# Galectin-related protein (LGALSL) in Gallus gallus

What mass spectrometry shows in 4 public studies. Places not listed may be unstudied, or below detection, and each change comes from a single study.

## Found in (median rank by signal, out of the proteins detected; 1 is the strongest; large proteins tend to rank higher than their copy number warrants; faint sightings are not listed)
• upper beak epithelium [no. 140 of 1500 (1 study)]
• egg tooth [no. 260 of 1400 (1 study)]
• brain [no. 2000 of 6300 (1 study)]
• midbrain [no. 3500 of 5800 (1 study)]

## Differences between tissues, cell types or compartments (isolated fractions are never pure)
• Gallus gallus embryo cells | migrasomes (trypsin) vs cell body | 1.4-fold lower (n=2)